PF3D7_0217300 – AP complex subunit sigma, Plasmodium falciparum [O96254]

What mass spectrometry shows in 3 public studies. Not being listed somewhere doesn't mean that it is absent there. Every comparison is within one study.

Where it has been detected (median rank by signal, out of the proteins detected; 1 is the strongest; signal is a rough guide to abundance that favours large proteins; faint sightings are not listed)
cultured cells: rank 2400 of 3800 (2 studies)
gametocytes: rank 2800 of 4700 (1 study)
asexual blood stage (Plasmodium falciparum with Homo sapiens): rank 3700 of 5900 (1 study)